# Proteome of the inner annulus fibrosus from young human cadaveric lumbar discs (1 to 242 of 969)

The annulus fibrosus is the ring of concentric collagen lamellae that surrounds the nucleus pulposus. Its inner part is transitional, containing both type II collagen and proteoglycans. The inner annulus was sampled from the lateral sides of intact lumbar discs of a young cadaveric donor, and its proteins were measured by label-free mass spectrometry.

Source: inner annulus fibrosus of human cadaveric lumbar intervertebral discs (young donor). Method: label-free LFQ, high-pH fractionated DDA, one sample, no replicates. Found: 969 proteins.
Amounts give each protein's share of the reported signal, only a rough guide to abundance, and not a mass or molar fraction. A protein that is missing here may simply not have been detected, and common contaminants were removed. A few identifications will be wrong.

ACAN (Aggrecan core protein) [P16112]: 16%; COMP (Cartilage oligomeric matrix protein) [P49747]: 11%; FN1 (Fibronectin) [P02751]: 6.1%; COL2A1 (Collagen alpha-1(II) chain) [P02458]: 5.2%; BGN (Biglycan) [P21810]: 4.8%; COL6A3 (Collagen alpha-3(VI) chain) [P12111]: 4.2%; LUM (Lumican) [P51884]: 4%; ABI3BP (Target of Nesh-SH3) [Q7Z7G0]: 4%; CHAD (Chondroadherin) [O15335]: 3.6%; PRELP (Prolargin) [P51888]: 3.4%; VCAN (Versican core protein) [P13611]: 3.2%; COL1A2 (Collagen alpha-2(I) chain) [P08123]: 2.9%; DCN (Decorin) [P07585]: 2.4%; CILP (Cartilage intermediate layer protein 1) [O75339]: 2.2%; CLU (Clusterin) [P10909]: 2.1%; FMOD (Fibromodulin) [Q06828]: 2.1%; COL6A1 (Collagen alpha-1(VI) chain) [P12109]: 1.7%; OGN (Mimecan) [P20774]: 1.7%; HAPLN1 (Hyaluronan and proteoglycan link protein 1) [P10915]: 1.4%; CILP2 (Cartilage intermediate layer protein 2) [Q8IUL8]: 1.3%; COL6A2 (Collagen alpha-2(VI) chain) [P12110]: 1.3%; COL11A2 (Collagen alpha-2(XI) chain) [P13942]: 0.95%; LYZ (Lysozyme C) [P61626]: 0.71%; HSPG2 (Basement membrane-specific heparan sulfate proteoglycan core protein) [P98160]: 0.46%.
VIM (Vimentin) [P08670]: 0.46%; TNC (Tenascin) [P24821]: 0.4%; HBB (Hemoglobin subunit beta) [P68871]: 0.38%; ALB (Albumin) [P02768]: 0.36%; CLEC3A (C-type lectin domain family 3 member A) [O75596]: 0.33%; SERPINA1 (Alpha-1-antitrypsin) [P01009]: 0.33%; SERPINA5 (Plasma serine protease inhibitor) [P05154]: 0.29%; ANG (Angiogenin) [P03950]: 0.28%; TGFBI (Transforming growth factor-beta-induced protein ig-h3) [Q15582]: 0.2%; FGFBP2 (Fibroblast growth factor-binding protein 2) [Q9BYJ0]: 0.2%; CP (Ceruloplasmin) [P00450]: 0.19%; ANXA2/ANXA2P2 (Annexin A2) [P07355]: 0.19%; COL1A1 (Collagen alpha-1(I) chain) [P02452]: 0.19%; C3 (Complement C3) [P01024]: 0.18%; APOD (Apolipoprotein D) [P05090]: 0.18%; TNXB (Tenascin-X) [P22105]: 0.18%; RNASE4 (Ribonuclease 4) [P34096]: 0.18%; PCOLCE (Procollagen C-endopeptidase enhancer 1) [Q15113]: 0.17%; ENO1 (Alpha-enolase) [P06733]: 0.17%; DPT (Dermatopontin) [Q07507]: 0.15%; PRG4 (Proteoglycan 4) [Q92954]: 0.15%; ANXA1 (Annexin A1) [P04083]: 0.15%; FNDC1 (Fibronectin type III domain-containing protein 1) [Q4ZHG4]: 0.14%; CNMD (Leukocyte cell-derived chemotaxin 1) [O75829]: 0.14%.
HBA1 (Hemoglobin subunit alpha) [P69905]: 0.14%; COL11A1 (Collagen alpha-1(XI) chain) [P12107]: 0.14%; HTRA1 (Serine protease HTRA1) [Q92743]: 0.14%; GSN (Gelsolin) [P06396]: 0.13%; SLPI (Antileukoproteinase) [P03973]: 0.13%; THBS1 (Thrombospondin-1) [P07996]: 0.13%; SRPX2 (Sushi repeat-containing protein SRPX2) [O60687]: 0.12%; CCDC80 (Coiled-coil domain-containing protein 80) [Q76M96]: 0.12%; SERPINE2 (Glia-derived nexin) [P07093]: 0.11%; AEBP1 (Adipocyte enhancer-binding protein 1) [Q8IUX7]: 0.1%; PKM (Pyruvate kinase PKM) [P14618]: 0.1%; TF (Serotransferrin) [P02787]: 0.098%; GAPDH (Glyceraldehyde-3-phosphate dehydrogenase) [P04406]: 0.095%; SERPINA3 (Alpha-1-antichymotrypsin) [P01011]: 0.094%; PCOLCE2 (Procollagen C-endopeptidase enhancer 2) [Q9UKZ9]: 0.093%; SERPING1 (Plasma protease C1 inhibitor) [P05155]: 0.092%; FBN1 (Fibrillin-1) [P35555]: 0.092%; ASPN (Asporin) [Q9BXN1]: 0.092%; MFGE8 (Lactadherin) [Q08431]: 0.09%; DSP (Desmoplakin) [P15924]: 0.089%; ANXA5 (Annexin A5) [P08758]: 0.083%; QSOX1 (Sulfhydryl oxidase 1) [O00391]: 0.082%; CD109 (CD109 antigen) [Q6YHK3]: 0.078%; COL3A1 (Collagen alpha-1(III) chain) [P02461]: 0.075%.
HHIPL2 (HHIP-like protein 2) [Q6UWX4]: 0.073%; ACTA2/ACTG2 (Actin, aortic smooth muscle) [P62736]: 0.072%; PGK1 (Phosphoglycerate kinase 1) [P00558]: 0.069%; CFB (Complement factor B) [P00751]: 0.065%; LDHA (L-lactate dehydrogenase A chain) [P00338]: 0.063%; C1S (Complement C1s subcomponent) [P09871]: 0.063%; SOD3 (Extracellular superoxide dismutase [Cu-Zn]) [P08294]: 0.063%; MATN2 (Matrilin-2) [O00339]: 0.062%; COL12A1 (Collagen alpha-1(XII) chain) [Q99715]: 0.062%; TNFRSF11B (Tumor necrosis factor receptor superfamily member 11B) [O00300]: 0.061%; XYLT1 (Xylosyltransferase 1) [Q86Y38]: 0.059%; A2M (Alpha-2-macroglobulin) [P01023]: 0.059%; EDIL3 (EGF-like repeat and discoidin I-like domain-containing protein 3) [O43854]: 0.057%; CHRDL2 (Chordin-like protein 2) [Q6WN34]: 0.056%; ANXA4 (Annexin A4) [P09525]: 0.055%; MXRA5 (Matrix-remodeling-associated protein 5) [Q9NR99]: 0.054%; CSPG4 (Chondroitin sulfate proteoglycan 4) [Q6UVK1]: 0.053%; LECT2 (Leukocyte cell-derived chemotaxin-2) [O14960]: 0.053%; ACTG1 (Actin, cytoplasmic 2) [P63261]: 0.052%; IL17B (Interleukin-17B) [Q9UHF5]: 0.051%; COL5A1 (Collagen alpha-1(V) chain) [P20908]: 0.051%; MELTF (Melanotransferrin) [P08582]: 0.049%; LTBP2 (Latent-transforming growth factor beta-binding protein 2) [Q14767]: 0.046%; TPI1 (Triosephosphate isomerase) [P60174]: 0.045%.
MATN3 (Matrilin-3) [O15232]: 0.045%; THBS3 (Thrombospondin-3) [P49746]: 0.043%; COL5A2 (Collagen alpha-2(V) chain) [P05997]: 0.042%; IGHG1 (Immunoglobulin gamma-1 heavy chain) [P0DOX5]: 0.042%; CRTAC1 (Cartilage acidic protein 1) [Q9NQ79]: 0.041%; P0DOX7 (Immunoglobulin kappa light chain): 0.041%; H4C1 (Histone H4) [P62805]: 0.041%; SMOC1 (SPARC-related modular calcium-binding protein 1) [Q9H4F8]: 0.039%; COL15A1 (Collagen alpha-1(XV) chain) [P39059]: 0.039%; RYR1 (Ryanodine receptor 1) [P21817]: 0.038%; LMNA (Prelamin-A/C) [P02545]: 0.038%; THBS4 (Thrombospondin-4) [P35443]: 0.038%; SPARC (SPARC) [P09486]: 0.037%; LOXL2 (Lysyl oxidase homolog 2) [Q9Y4K0]: 0.037%; CKM (Creatine kinase M-type) [P06732]: 0.036%; RCN3 (Reticulocalbin-3) [Q96D15]: 0.035%; HAPLN3 (Hyaluronan and proteoglycan link protein 3) [Q96S86]: 0.035%; TIMP1 (Metalloproteinase inhibitor 1) [P01033]: 0.035%; CYTL1 (Cytokine-like protein 1) [Q9NRR1]: 0.034%; EMILIN1 (EMILIN-1) [Q9Y6C2]: 0.034%; ITIH5 (Inter-alpha-trypsin inhibitor heavy chain H5) [Q86UX2]: 0.034%; COL14A1 (Collagen alpha-1(XIV) chain) [Q05707]: 0.034%; C4B (Complement C4-B) [P0C0L5]: 0.033%; CTNNB1 (Catenin beta-1) [P35222]: 0.032%.
TTN (Titin) [Q8WZ42]: 0.032%; VIT (Vitrin) [Q6UXI7]: 0.03%; CLEC3B (Tetranectin) [P05452]: 0.03%; FRZB (Secreted frizzled-related protein 3) [Q92765]: 0.029%; SMOC2 (SPARC-related modular calcium-binding protein 2) [Q9H3U7]: 0.028%; CFH (Complement factor H) [P08603]: 0.028%; BCAN (Brevican core protein) [Q96GW7]: 0.028%; IGFBP7 (Insulin-like growth factor-binding protein 7) [Q16270]: 0.027%; CAPS (Calcyphosin) [Q13938]: 0.027%; EMILIN3 (EMILIN-3) [Q9NT22]: 0.026%; S100A6 (Protein S100-A6) [P06703]: 0.026%; LOXL3 (Lysyl oxidase homolog 3) [P58215]: 0.026%; PLOD1 (Procollagen-lysine,2-oxoglutarate 5-dioxygenase 1) [Q02809]: 0.025%; COL9A1 (Collagen alpha-1(IX) chain) [P20849]: 0.025%; ACAT1 (Acetyl-CoA acetyltransferase, mitochondrial) [P24752]: 0.025%; FTL (Ferritin light chain) [P02792]: 0.024%; CALU (Calumenin) [O43852]: 0.023%; PRDX1 (Peroxiredoxin-1) [Q06830]: 0.022%; PPIA (Peptidyl-prolyl cis-trans isomerase A) [P62937]: 0.022%; ALDOA (Fructose-bisphosphate aldolase A) [P04075]: 0.022%; HTRA3 (Serine protease HTRA3) [P83110]: 0.022%; LOX (Protein-lysine 6-oxidase) [P28300]: 0.021%; NID2 (Nidogen-2) [Q14112]: 0.021%; ANGPTL2 (Angiopoietin-related protein 2) [Q9UKU9]: 0.021%.
MYH7 (Myosin-7) [P12883]: 0.02%; RARRES2 (Retinoic acid receptor responder protein 2) [Q99969]: 0.02%; PDGFRL (Platelet-derived growth factor receptor-like protein) [Q15198]: 0.02%; NUCB1 (Nucleobindin-1) [Q02818]: 0.019%; H2BC13/H2BC14/H2BC15/… (Histone H2B type 1-L) [Q99880]: 0.019%; MB (Myoglobin) [P02144]: 0.019%; H1-2 (Histone H1.2) [P16403]: 0.018%; INHBA (Inhibin beta A chain) [P08476]: 0.018%; SSC5D (Soluble scavenger receptor cysteine-rich domain-containing protein SSC5D) [A1L4H1]: 0.018%; CHST3 (Carbohydrate sulfotransferase 3) [Q7LGC8]: 0.018%; PPIB (Peptidyl-prolyl cis-trans isomerase B) [P23284]: 0.018%; CCN2 (CCN family member 2) [P29279]: 0.017%; P4HB (Protein disulfide-isomerase) [P07237]: 0.017%; ANXA6 (Annexin A6) [P08133]: 0.017%; MSN (Moesin) [P26038]: 0.017%; S100A4 (Protein S100-A4) [P26447]: 0.016%; CLEC11A (C-type lectin domain family 11 member A) [Q9Y240]: 0.016%; GGH (Gamma-glutamyl hydrolase) [Q92820]: 0.015%; CDH1 (Cadherin-1) [P12830]: 0.015%; HSPA5 (Endoplasmic reticulum chaperone BiP) [P11021]: 0.015%; THBS2 (Thrombospondin-2) [P35442]: 0.015%; OAF (Out at first protein homolog) [Q86UD1]: 0.015%; NES (Nestin) [P48681]: 0.015%; C1R (Complement C1r subcomponent) [P00736]: 0.015%.
H3-3A (Histone H3.3) [P84243]: 0.014%; CST3 (Cystatin-C) [P01034]: 0.014%; PDIA3 (Protein disulfide-isomerase A3) [P30101]: 0.014%; FHL1 (Four and a half LIM domains protein 1) [Q13642]: 0.014%; CAVIN1 (Caveolae-associated protein 1) [Q6NZI2]: 0.014%; GALNT2 (Polypeptide N-acetylgalactosaminyltransferase 2) [Q10471]: 0.014%; CXCL12 (Stromal cell-derived factor 1) [P48061]: 0.014%; ENPP2 (Autotaxin) [Q13822]: 0.013%; FTH1 (Ferritin heavy chain) [P02794]: 0.013%; TUBB4B (Tubulin beta-4B chain) [P68371]: 0.013%; HSP90B1 (Endoplasmin) [P14625]: 0.013%; AGT (Angiotensinogen) [P01019]: 0.012%; OMD (Osteomodulin) [Q99983]: 0.012%; IQGAP1 (Ras GTPase-activating-like protein IQGAP1) [P46940]: 0.012%; YWHAZ (14-3-3 protein zeta/delta) [P63104]: 0.012%; MGP (Matrix Gla protein) [P08493]: 0.012%; PRDX6 (Peroxiredoxin-6) [P30041]: 0.012%; CALM3/CALM2/CALM1 (Calmodulin-3) [P0DP25]: 0.012%; S100A1 (Protein S100-A1) [P23297]: 0.012%; H2AC20/H2AC18/H2AC14/… (Histone H2A type 2-C) [Q16777]: 0.011%; PLOD2 (Procollagen-lysine,2-oxoglutarate 5-dioxygenase 2) [O00469]: 0.011%; CCL18 (C-C motif chemokine 18) [P55774]: 0.011%; SCUBE1 (Signal peptide, CUB and EGF-like domain-containing protein 1) [Q8IWY4]: 0.011%; AHNAK (Neuroblast differentiation-associated protein AHNAK) [Q09666]: 0.011%.
LRP1 (Prolow-density lipoprotein receptor-related protein 1) [Q07954]: 0.011%; POFUT2 (GDP-fucose protein O-fucosyltransferase 2) [Q9Y2G5]: 0.011%; YWHAE (14-3-3 protein epsilon) [P62258]: 0.011%; PDGFC (Platelet-derived growth factor C) [Q9NRA1]: 0.011%; CYRIB (CYFIP-related Rac1 interactor B) [Q9NUQ9]: 0.011%; MATN4 (Matrilin-4) [O95460]: 0.01%; PGAM1 (Phosphoglycerate mutase 1) [P18669]: 0.01%; EEF1A1/EEF1A1P5 (Elongation factor 1-alpha 1) [P68104]: 0.0099%; HSP90AA1 (Heat shock protein HSP 90-alpha) [P07900]: 0.0098%; ECM2 (Extracellular matrix protein 2) [O94769]: 0.0097%; PXDN (Peroxidasin homolog) [Q92626]: 0.0097%; MYH1 (Myosin-1) [P12882]: 0.0096%; MMP3 (Stromelysin-1) [P08254]: 0.0095%; HSPA1B/HSPA1A (Heat shock 70 kDa protein 1B) [P0DMV9]: 0.0094%; DKK3 (Dickkopf-related protein 3) [Q9UBP4]: 0.0093%; HBD (Hemoglobin subunit delta) [P02042]: 0.0091%; EFEMP2 (EGF-containing fibulin-like extracellular matrix protein 2) [O95967]: 0.0091%; KRT8 (Keratin, type II cytoskeletal 8) [P05787]: 0.0089%; IGFBP5 (Insulin-like growth factor-binding protein 5) [P24593]: 0.0088%; TUBA1B (Tubulin alpha-1B chain) [P68363]: 0.0088%; SOD1 (Superoxide dismutase [Cu-Zn]) [P00441]: 0.0088%; HHIPL1 (HHIP-like protein 1) [Q96JK4]: 0.0088%; CKB (Creatine kinase B-type) [P12277]: 0.0087%; PLA2G2A (Phospholipase A2, membrane associated) [P14555]: 0.0087%.
PGM1 (Phosphoglucomutase-1) [P36871]: 0.0083%; HSPA8 (Heat shock cognate 71 kDa protein) [P11142]: 0.0083%; GSTP1 (Glutathione S-transferase P) [P09211]: 0.0082%; CHRD (Chordin) [Q9H2X0]: 0.0081%; PTN (Pleiotrophin) [P21246]: 0.008%; LCP1 (Plastin-2) [P13796]: 0.008%; MECP2 (Methyl-CpG-binding protein 2) [P51608]: 0.0077%; PEBP1 (Phosphatidylethanolamine-binding protein 1) [P30086]: 0.0077%; CLSTN1 (Calsyntenin-1) [O94985]: 0.0076%; PXYLP1 (2-phosphoxylose phosphatase 1) [Q8TE99]: 0.0075%; CRYAB (Alpha-crystallin B chain) [P02511]: 0.0075%; UNC80 (Protein unc-80 homolog) [Q8N2C7]: 0.0074%; AQP1 (Aquaporin-1) [P29972]: 0.0073%; FBLN7 (Fibulin-7) [Q53RD9]: 0.0071%; PGAM2 (Phosphoglycerate mutase 2) [P15259]: 0.0071%; SEMA3C (Semaphorin-3C) [Q99985]: 0.0071%; ORM1 (Alpha-1-acid glycoprotein 1) [P02763]: 0.0069%; ATRN (Attractin) [O75882]: 0.0069%; ARHGDIA (Rho GDP-dissociation inhibitor 1) [P52565]: 0.0067%; TAGLN (Transgelin) [Q01995]: 0.0066%; UGP2 (UTP--glucose-1-phosphate uridylyltransferase) [Q16851]: 0.0064%; SPP1 (Osteopontin) [P10451]: 0.0064%; DNAJC3 (DnaJ homolog subfamily C member 3) [Q13217]: 0.0064%; SCRG1 (Scrapie-responsive protein 1) [O75711]: 0.0064%.
PAPPA (Pappalysin-1) [Q13219]: 0.0064%; RPS6 (Small ribosomal subunit protein eS6) [P62753]: 0.0064%.

Aggrecan and cartilage oligomeric matrix protein lead the list. Type II collagen ranks above type I collagen, which fits a cartilaginous inner annulus. Small proteoglycans such as biglycan, lumican, prolargin, decorin, fibromodulin and mimecan are prominent.